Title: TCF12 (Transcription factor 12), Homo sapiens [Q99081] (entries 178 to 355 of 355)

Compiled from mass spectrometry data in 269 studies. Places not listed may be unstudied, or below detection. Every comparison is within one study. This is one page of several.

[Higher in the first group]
- long-term estrogen deprivation vs parental regular medium — human MCF7 breast cancer cells — 2.9× (n=3)
- day 120 vs day 40 in hSYN1::dTomato+ neurons — hSYN1::dTomato-positive cells FACS-sorted from telencephalic organoids grown from human H9 dual reporter stem cells — 1.6× (n=3)
- doxycycline-induced EWSR1-FLI1 knockdown vs untreated — human POE Ewing sarcoma cells with doxycycline-inducible EWSR1-FLI1 shRNA — 1.5× (n=3)

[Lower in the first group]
- 6 Gy irradiation (48 h) vs untreated, in PBRM1 knockout cells — human 1BR3-hTERT immortalized fibroblasts — 1.7× (n=2)
- riboflavin-deficient vs 1 µM riboflavin medium, 144 h — human A375 melanoma cells — 1.6× (n=5)
- BRAF-inhibitor-resistant A375R vs parental A375, both DMSO-treated — BRAF-inhibitor-resistant human A375R melanoma cells selected with PLX4032 vs human A375 melanoma cells — 1.6× (n=4)
- RTCB knockout vs non-targeting control, both pre-treated with interferon alpha — human A549 lung adenocarcinoma cells pre-treated with interferon alpha — quantified only in NTC control (n=4)
- bleomycin (60 ug/mL, 72 h) vs DMSO control — human A549 lung adenocarcinoma cells — 1.7× (n=5)
- A. baumannii outer membrane vesicles (100 μg/ml, 3 h) vs PBS — human A549 lung epithelial cells — 1.4× (n=5)
- SARS-CoV-2 infection (24 h) vs uninfected — human A549-ACE2 cells — 1.3× (n=2)
- osteogenic induction for 14 days vs growth medium (day 0), mock control cells — human ASC/TERT1 adipose-derived mesenchymal stem cells carrying an empty vector — 1.9× (n=3)
- EBV infection (4 days) vs uninfected — primary B cells isolated from human peripheral blood and cultured — 1.5× (n=3)
- EBV infection (7 days) vs uninfected — primary B cells isolated from human peripheral blood and cultured — 1.8× (n=3)
- EBV infection (14 days) vs uninfected — primary B cells isolated from human peripheral blood and cultured — 1.9× (n=3)
- EBV infection (28 days) vs uninfected — primary B cells isolated from human peripheral blood and cultured — 1.7× (n=3)
- day 70 vs day 0 of differentiation — human cerebral organoids derived from stem cells — 1.3× (n=4)
- day 120 vs day 0 of differentiation — human cerebral organoids derived from stem cells — 1.6× (n=4)
- differentiated cells vs stem cells — differentiated epithelial cells of human colon organoids grown in vitro vs stem cells of human colon organoids grown in vitro — 1.9× (n=3)
- cortical organoids (IDMA medium) vs undifferentiated iPSCs — 10-week cortical organoids differentiated from human induced pluripotent stem cells vs human induced pluripotent stem cells (UCLiOO017-A-1 line) — quantified only in iPSC (n=3)
- covalent PIN1 inhibitor CL41 vs DMSO — cultured human cells — 1.6× (n=2)
- covalent PIN1 inhibitor CL71 vs DMSO — cultured human cells — 1.3× (n=2)
- Torin plus ATR inhibitor vs Torin alone — cultured human cells (FamC set) — 1.4× (n=4)
- FBL knockdown vs scrambled control, 96 h — cultured human cells — 1.4× (n=3)
- orthochromatic stage vs polychromatophilic stage — FACS-sorted erythroid cells from in vitro differentiation of human CD34+ hematopoietic stem and progenitor cells — 1.8× (n=4)
- 5 µM FRB56 vs untreated — patient-derived GNS166 glioma stem cells cultured as adherent neural stem cell cultures — 1.7× (n=4)
- YRDC knockdown vs control knockdown, both in high threonine medium — human GSC456 glioblastoma stem cells — 1.4× (n=4)
- gefitinib-resistant HCC827/GR vs parental HCC827 — human HCC827 lung adenocarcinoma cells — quantified only in HCC827 parental (n=3)
- BRG1 knockout after 8 months vs early time point — human HCT116 colorectal cancer cells — 1.4× (n=2)
- auxin-induced UPF1 depletion (18 h) vs DMSO — human HCT116 cells with auxin-inducible degron-tagged UPF1 — 1.6× (n=5)
- auxin-induced UPF1 depletion (24 h) vs DMSO — human HCT116 cells with auxin-inducible degron-tagged UPF1 — 1.7× (n=4)
- 14 days on 3D PDMS scaffolds vs day 0 — CD34-positive hematopoietic stem cells from mobilized peripheral blood of healthy donors, expanded in vitro — 1.7× (n=4)
- HCMV infection (72 h) vs mock, in wild-type cells — human HFF-1 foreskin fibroblasts — 1.7× (n=4)
- vaccinia virus 8 h vs 18 h mock — human HFFF-TERT fibroblasts — 1.3× (n=3)
- vaccinia virus 12 h vs 18 h mock — human HFFF-TERT fibroblasts — 1.5× (n=3)
- vaccinia virus 18 h vs 18 h mock — human HFFF-TERT fibroblasts — 1.5× (n=3)
- narciclasine (24 h) vs DMSO — human HMC3 microglial cells — 1.7× (n=3)
- Torin2 (24 h) vs DMSO — human HMC3 microglial cells — 2× (n=3)
- RSL3 vs vehicle (DMSO) — human HT-1080 fibrosarcoma cells — 1.4× (n=3)
- PHD2 and GSTP1 double knockout vs control — human HT29 colorectal cancer cells — 1.6× (n=3)
- replicative senescent vs proliferative — NP-40-insoluble fraction of human IMR90 lung fibroblasts — 1.6× (n=4)
- replicative senescent vs proliferative, both ATP-supplemented — NP-40-insoluble fraction of human IMR90 lung fibroblasts — 1.6× (n=4)
- replicative senescent vs proliferative — total lysate of human IMR90 lung fibroblasts — 1.6× (n=4)
- Inflachromene (5 days) vs untreated — proliferative early-passage human IMR90 lung fibroblasts — 2.9× (n=3)
- serum starvation (0.01% FBS, 1 day) vs complete medium — proliferative early-passage human IMR90 lung fibroblasts — 1.5× (n=3)
- induced hepatocytes vs iPSCs, both control — induced hepatocytes differentiated from human iPSCs in culture vs human induced pluripotent stem cells — quantified only in iPSC control (n=5)
- Ngn2-induced neurons (18 days) vs hiPSCs — human hiPSC-derived Ngn2-induced neurons vs human hiPSCs — 2.5× (n=2)
- day 17 of differentiation vs day 0 — human induced pluripotent stem cells differentiated into keratinocytes in culture — 4.4× (n=5)
- day 10 of neuronal differentiation vs undifferentiated iPSCs — human KOLF2.1J iPSCs differentiated into neurons in culture — 1.9× (n=5)
- day 14 of neuronal differentiation vs undifferentiated iPSCs — human KOLF2.1J iPSCs differentiated into neurons in culture — 3.6× (n=5)
- day 21 of neuronal differentiation vs undifferentiated iPSCs — human KOLF2.1J iPSCs differentiated into neurons in culture — 3.2× (n=5)
- day 28 of neuronal differentiation vs undifferentiated iPSCs — human KOLF2.1J iPSCs differentiated into neurons in culture — 3.5× (n=5)
- day 4 of differentiation vs day 0 iPSCs — human Ff-I01 iPSCs differentiated into hepatocyte-like cells in 2D culture — 2.4× (n=2)
- day 7 of differentiation vs day 0 iPSCs — human Ff-I01 iPSCs differentiated into hepatocyte-like cells in 2D culture — 2.7× (n=3)
- day 9 of differentiation vs day 0 iPSCs — human Ff-I01 iPSCs differentiated into hepatocyte-like cells in 2D culture — 3.5× (n=3)
- day 11 of differentiation vs day 0 iPSCs — human Ff-I01 iPSCs differentiated into hepatocyte-like cells in 2D culture — 4.6× (n=3); this study has 3 more such comparisons
- pitavastatin (24 h) vs DMSO, in BRAF-inhibitor resistant cells — human K029A melanoma cells — 1.4× (n=3)
- palbociclib (7 days) vs DMSO, in serum-containing medium — human MDA-MB-231 breast cancer cells — 3.1× (n=2)
- palbociclib (7 days) vs DMSO, serum-free medium for the last 24 h — human MDA-MB-231 breast cancer cells — 2.2× (n=3)
- radioresistant vs parental (radiosensitive) — human MDA-MB-231 triple-negative breast cancer cells — 1.9× (n=3)
- doxycycline-induced CTTN knockdown vs uninduced — Mel-167 circulating melanoma tumor cell line with doxycycline-inducible CTTN shRNA — 1.6× (n=3)
- IFN-γ (48 h) vs no IFN-γ, both with negative control siRNA — human NCI-H1944 lung adenocarcinoma cells — 1.4× (n=3)
- IFN-γ (24 h) vs no IFN-γ, both with PTP4A1 siRNA — human NCI-H1944 lung adenocarcinoma cells — 1.3× (n=3)
- compound T (48 h) vs DMSO — human NCI-H660 cells — 1.7× (n=3)
- doxycycline-induced CDS2 knockout vs DMSO vehicle — human OMM2.5 uveal melanoma cells expressing Cas9 with a doxycycline-inducible CDS2 sgRNA — 1.4× (n=3)
- PRLX-93936 (500 nM, 10 h) vs DMSO — human PANC-1 pancreatic cancer cells — 1.6× (n=3)
- RMC-7977 (168 h) vs DMSO — human PANC-1 pancreatic cancer cells — 1.7× (n=3)
- day 59 duct-like organoids vs day 13 pancreatic progenitors — pancreatic cells differentiated in vitro from human embryonic stem cell line HUES8 — 2× (n=3)
- 500 nM brequinar (7 days) vs DMSO — human PaTu-8902 pancreatic cancer cells — 1.6× (n=3)
- 5 uM brequinar (7 days) vs DMSO — human PaTu-8902 pancreatic cancer cells — 1.5× (n=3)
- compound T (48 h) vs DMSO — human PC3 cells — 2.8× (n=3)
- day 8 vs day 0 of neuronal induction, 2D culture — human ReNcell neural stem cells differentiated into neurons — 1.6× (n=2)
- day 18 vs day 0 of neuronal induction, 2D culture — human ReNcell neural stem cells differentiated into neurons — 1.6× (n=2)
- CTCF degradation by IAA (24 h) vs untreated — human SEM B-cell acute lymphoblastic leukemia cells carrying an auxin-inducible degron on CTCF — 1.3× (n=3)
- CTCF degradation by IAA (48 h) vs untreated — human SEM B-cell acute lymphoblastic leukemia cells carrying an auxin-inducible degron on CTCF — 1.4× (n=3)
- differentiation for 10 days vs undifferentiated, wild type — human SH-SY5Y neuroblastoma cells — 2.8× (n=3)
- VZV infection (48 h) vs uninfected — human SK-N-BE2 neuroblastoma cells — 1.6× (n=12)
- hypoxia vs normoxia, both at pH 6.4 — human SW1222 colorectal cancer cells — 2.7× (n=3)
- acidic pH 6.4 vs pH 7.4, both in hypoxia — human SW1222 colorectal cancer cells — 1.9× (n=3)
- day 90 vs day 60 — intact dorsal forebrain-enriched telencephalic organoids grown from human H9 embryonic stem cells — 1.3× (n=3)
- prostratin vs untreated — human U1 promonocytic cells latently infected with HIV-1 — 1.4× (n=3)
- DON vs untreated — human U1 promonocytic cells latently infected with HIV-1 — 1.5× (n=3)
- H2O2 (60 min) vs untreated — chromatin fraction of human U2OS cells — quantified only in untreated (n=4)
- DON vs untreated — human U937 promonocytic cells — 1.9× (n=3)
- DON plus prostratin vs untreated — human U937 promonocytic cells — 1.6× (n=3)
- etoposide-resistant WERI-ETOR vs parental WERI-RB1 — human WERI-RB1 retinoblastoma cells — 1.6× (n=5)

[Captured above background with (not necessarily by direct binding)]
- N-terminal miniTurbo-SOX10 pull-down vs NLS-miniTurbo control — streptavidin pull-downs of biotinylated proteins from human A375 melanoma cells expressing miniTurbo-tagged SOX10 vs streptavidin pull-downs of biotinylated proteins from human A375 melanoma cells expressing nuclear-localized miniTurbo — quantified only in mT-SOX10 (n=3)
- modified AMANZI A RNA pull-down vs sense control RNA pull-down — RNA pull-downs from nuclear extract of human cultured cells — 2.4× (n=3)
- unmodified AMANZI A RNA pull-down vs sense control RNA pull-down — RNA pull-downs from nuclear extract of human cultured cells — 2× (n=3)
- RING1B pull-down vs IgG control, cycling cells — anti-RING1B pull-downs from human fibroblasts vs anti-IgG pull-downs from human fibroblasts — quantified only in Cycling RING1B (n=3)
- RING1B pull-down vs IgG control, quiescent cells — anti-RING1B pull-downs from human fibroblasts vs anti-IgG pull-downs from human fibroblasts — quantified only in Quiescent RING1B (n=3)
- HA-miniTurboID-DPP9 S730A pull-down vs cells without bait, both with thapsigargin — streptavidin pull-downs of biotinylated proteins from human HEK293 DPP9 knockout Flp-In T-REx cells — quantified only in mTB-DPP9 S730A bait (n=2)
- N-terminal BirA-PAX3-FOXO1 proximity labelling vs BirA alone — streptavidin pull-downs of biotinylated proteins from human HEK293T cells — quantified only in N-BirA PAX3-FOXO1 (n=4)
- ZNF746 miniTurbo pull-down (DMSO) vs NLS-miniTurbo control — streptavidin pull-downs of biotinylated proteins from human HEK293T cells expressing miniTurbo fusions — 16× (n=3)
- MYB ChIP vs IgG ChIP, both DMSO-treated — ChIP pull-downs of crosslinked chromatin from human Jurkat cells — 2300× (n=4)
- MYB ChIP vs IgG ChIP, both dTAG-treated — ChIP pull-downs of crosslinked chromatin from human Jurkat cells — 1700× (n=4)
- Kv1.3-TurboID fusion pull-down vs non-TurboID control pull-down — streptavidin pull-downs of biotinylated proteins from human Jurkat T cells — quantified only in Kv1.3-TurboID (n=3)
- GFP-LSD1 pull-down vs control pull-down — anti-GFP pull-downs from nuclear extracts of human K562 cells — 6.2× (n=3)
- wild-type consensus motif bait vs mutated consensus motif bait — DNA-bait pull-downs from extracts of human acute leukemia cells — 8.5× (n=4)
- IFNAR2-TurboID vs Lyn11-GFP-TurboID, both with IFN-α2 for 20 min — streptavidin pull-downs of biotinylated proteins from human MRC-5/hTERT lung fibroblasts expressing TurboID fusions — quantified only in IFNAR2 20 min (n=3)
- IFNAR2-TurboID vs Lyn11-GFP-TurboID, both with IFN-α2 for 60 min — streptavidin pull-downs of biotinylated proteins from human MRC-5/hTERT lung fibroblasts expressing TurboID fusions — quantified only in IFNAR2 60 min (n=3)
- TYK2-TurboID vs TurboID-GFP-NES, no IFN-α2 — streptavidin pull-downs of biotinylated proteins from human MRC-5/hTERT lung fibroblasts expressing TurboID fusions — 6.1× (n=3)
- TYK2-TurboID vs TurboID-GFP-NES, both with IFN-α2 for 20 min — streptavidin pull-downs of biotinylated proteins from human MRC-5/hTERT lung fibroblasts expressing TurboID fusions — 23× (n=3)
- TYK2-TurboID vs TurboID-GFP-NES, both with IFN-α2 for 120 min — streptavidin pull-downs of biotinylated proteins from human MRC-5/hTERT lung fibroblasts expressing TurboID fusions — 17× (n=3)
- EVI1 IP vs IgG IP, in 4x PLASS control cells — anti-EVI1 immunoprecipitates from nuclear lysates of human MUTZ3 cells vs IgG control immunoprecipitates from nuclear lysates of human MUTZ3 cells — quantified only in EVI1 IP PLASS (n=3)
- EVI1 IP vs IgG IP, in 4x PLDLS cells — anti-EVI1 immunoprecipitates from nuclear lysates of human MUTZ3 cells vs IgG control immunoprecipitates from nuclear lysates of human MUTZ3 cells — quantified only in EVI1 IP PLDLS (n=3)
- HA-NPHP4 wild-type pull-down vs HA-GFP alone — anti-HA pull-downs from human SK-N-BE2 neuroblastoma cells expressing HA-tagged proteins — 5.1× (n=4)
- HA-NPHP4 S862N pull-down vs HA-GFP alone — anti-HA pull-downs from human SK-N-BE2 neuroblastoma cells expressing HA-tagged proteins — 4.5× (n=4)
- TurboID-PML wild type vs TurboID alone — streptavidin pull-downs from human U2OS cell lines stably expressing TurboID constructs — 3.3× (n=3)
- TurboID-PML 3MAS mutant vs TurboID alone — streptavidin pull-downs from human U2OS cell lines stably expressing TurboID constructs — 4.2× (n=3)
- TurboID-PML wild type vs TurboID alone, both with arsenic trioxide — streptavidin pull-downs from human U2OS cell lines stably expressing TurboID constructs — 4.8× (n=3)
- myc-BirA*-TLE1 proximity labelling vs myc-BirA* alone — streptavidin pull-downs from human U2OS cells expressing myc-BirA* constructs — quantified only in TLE1 bait (n=2)
- myc-BirA*-TLE3 proximity labelling vs myc-BirA* alone — streptavidin pull-downs from human U2OS cells expressing myc-BirA* constructs — quantified only in TLE3 bait (n=2)
- anti-SUMO2/3 IP vs control IgG IP, in wild-type cells — immunoprecipitates from human U2OS cells — quantified only in WT SUMO2/3 IP (n=3)

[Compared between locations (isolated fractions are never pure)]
- nucleus vs cytosol, resting cells — Homo sapiens CD4+ T cells — 3.8× higher (n=3)
- cultured fibroblasts vs cultured keratinocytes — Homo sapiens — 8.4× higher (n=5)
- fibroblasts vs iPSCs — Homo sapiens — 1.3× lower (n=3)
- foreskin fibroblasts vs H9 embryonic stem cells — Homo sapiens — 1.5× lower (n=3)
- nuclear fraction vs cytoplasmic fraction — Homo sapiens HEK293F cells — quantified only in nucleus input (n=4)
- HepG2 cells vs PH5CH hepatocytes — Homo sapiens — 2.3× lower (n=3)
- HT-29 cells vs iPSCs — Homo sapiens — 1.8× lower (n=3)
- KURAMOCHI vs CAOV3 cells — Homo sapiens — 1.9× lower (n=6)
- CD44-negative GLAST-negative oligodendrocyte-like cells vs CD44-positive GLAST-positive astrocyte-like cells — sorted cells of the IDH1-mutant astrocytoma-derived line LGG275 after growth factor withdrawal — 3.6× higher (n=3)
- PC3 vs 22RV1 cells, both vehicle controls in full medium — Homo sapiens — 2.9× lower (n=2)
- RKO cells vs iPSCs — Homo sapiens — 2.5× lower (n=3)

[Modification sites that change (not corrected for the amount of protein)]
- K550 acetylation (Q99081): MS-275 (3 µM, 6 h) vs untreated — human HAP1 cells — 1.3× lower (n=3)
- S116 phosphorylation (Q99081): 10% serum (10 min) vs untreated — human BT-474 cells — 4.4× lower (n=4)
- S142 phosphorylation (Q99081): 10% serum (10 min) vs untreated — human BT-474 cells — 1.7× higher (n=4)
- S142 phosphorylation (Q99081): 10% serum (10 min) vs untreated — human cardiac myocytes (HCM) in culture — 2.8× higher (n=4)
- S142 phosphorylation (Q99081): 10% serum (10 min) vs untreated — human DLD-1 cells — 2× higher (n=4)
- S142 phosphorylation (Q99081): 10% serum (10 min) vs untreated — human ML-1 cells — 4× higher (n=4)
- S333 phosphorylation (Q99081): 10% serum (10 min) vs untreated — human HaCaT cells — 33× higher (n=4)
- S333 phosphorylation (Q99081): activation for 15 min vs unstimulated — human Jurkat T cells — 2.6× lower (n=3)
- S333 phosphorylation (Q99081): activation for 6 h vs unstimulated — human Jurkat T cells — 1.9× lower (n=3)
- S333 phosphorylation (Q99081): DYRK1A(WT)-SFB overexpression vs parental — human RPE-1 retinal pigment epithelial cells — 2.2× lower (n=4)
- S333 phosphorylation (Q99081): kinase-dead DYRK1A(K188R)-SFB vs wild-type DYRK1A-SFB overexpression — human RPE-1 retinal pigment epithelial cells — 1.7× higher (n=4)
- S386 phosphorylation (Q99081): hypoxia and glucose deprivation vs normoxia and glucose-replete — human 5637 bladder cancer cells — quantified only in 5637 normoxia (n=3)
- S386 phosphorylation (Q99081): SCF (30 min) vs untreated — human skin-derived mast cells cultured from skin — quantified only in SCF 30 min (n=3)
- S386 phosphorylation (Q99081): SCF (30 min) vs untreated — human skin-derived mast cells cultured from foreskin tissue — quantified only in SCF 30 min (n=3)
- S540 phosphorylation (Q99081): monkeypox virus infection (24 h) vs mock — human foreskin fibroblast HFF-1 cells — quantified only in mock 24 h (n=5)
- S540 phosphorylation (Q99081): vvDD-IL2 vaccinia virus infection vs mock — human PANC-1 pancreatic carcinoma cells — 1.3× lower (n=4)
- S540 phosphorylation (Q99081): 4 days vs 0 min of differentiation — human pluripotent stem cells differentiating into cerebral organoids — 2× higher (n=4)
- S559 phosphorylation (Q99081): hypoxia and glucose deprivation vs normoxia and glucose-replete — human 5637 bladder cancer cells — 2.5× lower (n=3)
- S559 phosphorylation (Q99081): 30 min anti-IgM stimulation vs unstimulated, both with DMSO solvent — human BL-2 Burkitt lymphoma cells — 1.3× higher (n=2)
- S559 phosphorylation (Q99081): MRTX1257 (24 h) vs DMSO — human NCI-H358 lung cancer cells — 2.7× lower (n=4)
- S559 phosphorylation (Q99081): MRTX1257 (24 h) vs DMSO — human MIA PaCa-2 pancreatic cancer cells — 1.6× lower (n=4)
- S559 phosphorylation (Q99081): brigatinib (2.5 µM, 24 h) vs untreated — human OVCAR-8 ovarian cancer cells — 1.4× lower (n=3)
- S559 phosphorylation (Q99081): differentiated adipocytes (solvent) vs preadipocytes — differentiated human SGBS adipocytes at day 12 vs human SGBS preadipocytes — quantified only in preadipocytes (n=4)
- S559 phosphorylation (Q99081): SCF (8 min) vs untreated — human skin-derived mast cells cultured from skin — 4.2× higher (n=3)
- S559 phosphorylation (Q99081): SCF (30 min) vs untreated — human skin-derived mast cells cultured from skin — 3.1× higher (n=3)
- S559 phosphorylation (Q99081): SCF (8 min) vs untreated — human skin-derived mast cells cultured from foreskin tissue — 4.2× higher (n=3)
- S559 phosphorylation (Q99081): SCF (30 min) vs untreated — human skin-derived mast cells cultured from foreskin tissue — 3.1× higher (n=3)
- S559 phosphorylation (Q99081): 4 days vs 0 min of differentiation — human pluripotent stem cells differentiating into cerebral organoids — 1.7× higher (n=4)
- S559 phosphorylation (Q99081): additional 10% serum (10 min) vs untreated — human SU-DHL-4 cells — 2× higher (n=4)
- S559 phosphorylation (Q99081): LB-100 (4 µM, 12 h) vs untreated — human SW-480 colorectal adenocarcinoma cells — 1.6× lower (n=4)
- S67 phosphorylation (Q99081): 30 min anti-IgM stimulation vs unstimulated, both with DMSO solvent — human BL-2 Burkitt lymphoma cells — 1.3× higher (n=2)
- S67 phosphorylation (Q99081): 10% serum (10 min) vs untreated — human cardiac myocytes (HCM) in culture — 1.9× higher (n=4)
- S67 phosphorylation (Q99081): 10% serum (10 min) vs untreated — human HaCaT cells — 2.1× higher (n=4)
- S67 phosphorylation (Q99081): 10% serum (10 min) vs untreated — human ML-1 cells — 2× higher (n=4)
- S67 phosphorylation (Q99081): DYRK1A(WT)-SFB overexpression vs parental — human RPE-1 retinal pigment epithelial cells — 1.4× lower (n=4)
- S67 phosphorylation (Q99081): kinase-dead DYRK1A(K188R)-SFB vs wild-type DYRK1A-SFB overexpression — human RPE-1 retinal pigment epithelial cells — 1.4× higher (n=4)
- S67 phosphorylation (Q99081): MRTX1257 (24 h) vs DMSO — human SW837 colorectal cancer cells — 1.3× lower (n=4)
- S69 phosphorylation (Q99081): differentiated adipocytes (solvent) vs preadipocytes — differentiated human SGBS adipocytes at day 12 vs human SGBS preadipocytes — 2.3× lower (n=4)
- S79 phosphorylation (Q99081): LB-100 (4 µM, 12 h) vs untreated — human SW-480 colorectal adenocarcinoma cells — 1.6× higher (n=4)
- S79 phosphorylation (Q99081): ionizing irradiation vs untreated, urea lysis — human U2OS osteosarcoma cells — 2.4× lower (n=3)
- S79 phosphorylation (Q99081): ionizing irradiation vs untreated, RNA-Bee lysis — human U2OS osteosarcoma cells — 2× lower (n=3)
- S79 phosphorylation (Q99081): thapsigargin (1 h) vs DMSO control — human U2OS cells — 2.3× higher (n=4)
- S79 phosphorylation (Q99081): thapsigargin with PERK inhibitor (2 h) vs thapsigargin alone (1 h) — human U2OS cells — 2.4× lower (n=4)
- S83 phosphorylation (Q99081): cisplatin for 24 h vs untreated, V5 control cells — human OVCAR5 ovarian cancer cells — quantified only in V5 cisplatin 24h (n=4)
- S98 phosphorylation (Q99081): 10% serum (10 min) vs untreated — human BT-474 cells — 1.7× higher (n=4)
- S98 phosphorylation (Q99081): 10% serum (10 min) vs untreated — human cardiac myocytes (HCM) in culture — 2.5× higher (n=4)
- S98 phosphorylation (Q99081): 10% serum (10 min) vs untreated — human DLD-1 cells — 3.4× higher (n=4)
- S98 phosphorylation (Q99081): 10% serum (10 min) vs untreated — human HaCaT cells — 2.9× higher (n=4)
- S98 phosphorylation (Q99081): 10% serum (10 min) vs untreated — human MIA PaCa-2 cells — 2.5× higher (n=4)
- S98 phosphorylation (Q99081): 10% serum (10 min) vs untreated — human ML-1 cells — 2.9× higher (n=4)
- S98 phosphorylation (Q99081): lapatinib (24 h) vs DMSO — human OE19 oesophageal adenocarcinoma cells — 2× higher (n=3)
- S98 phosphorylation (Q99081): 8 days vs 0 min of differentiation — human pluripotent stem cells differentiating into cerebral organoids — 1.6× higher (n=4)
- T560 phosphorylation (Q99081): vvDD-IL2 vaccinia virus infection vs mock — human PANC-1 pancreatic carcinoma cells — 2.3× higher (n=4)
- T560 phosphorylation (Q99081): MRTX1257 (24 h) vs DMSO — human SW837 colorectal cancer cells — 2× lower (n=4)